Oadh, Probable 2-oxoadipate dehydrogenase complex component E1 homolog in Drosophila melanogaster

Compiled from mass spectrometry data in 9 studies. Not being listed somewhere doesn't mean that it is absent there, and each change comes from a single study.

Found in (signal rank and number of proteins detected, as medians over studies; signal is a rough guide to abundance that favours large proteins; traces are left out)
- head: #1400 of 4600 (4 studies, 660 to 3400)
- whole body: #1700 of 4900 (2 studies, 1600 to 1800)
- larva: #1900 of 5100 (2 studies, 1000 to 2700)
- prepupa: #2300 of 6900 (1 study)
- flight muscle: #1500 of 2200 (1 study)

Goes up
- fat body of third instar Drosophila melanogaster larvae | POLγ exonuclease-deficient mtDNA mutator vs tamas wild-type control | 1.5x (n=4)
- dissected guts of adult male Drosophila melanogaster | P. entomophila infection (6 h) vs uninfected | 2x (n=5)
- dissected guts of adult male Drosophila melanogaster | P. entomophila infection (16 h) vs uninfected | 1.9x (n=5)
- dissected guts of adult female Drosophila melanogaster | P. entomophila infection (16 h) vs uninfected | 2.1x (n=5)